Title: nup160 (Nuclear pore complex protein Nup160) in Danio rerio

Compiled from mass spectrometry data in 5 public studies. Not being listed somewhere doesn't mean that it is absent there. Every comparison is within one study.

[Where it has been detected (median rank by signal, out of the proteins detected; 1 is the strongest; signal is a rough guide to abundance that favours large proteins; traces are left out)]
* sperm; no. 1500 of 4700 (1 study)
* PAC2 cells; no. 2100 of 6400 (1 study)
* embryo; no. 2800 of 7700 (1 study)
* larva; no. 3000 of 6000 (1 study)
* larval trunk; no. 4500 of 6800 (1 study)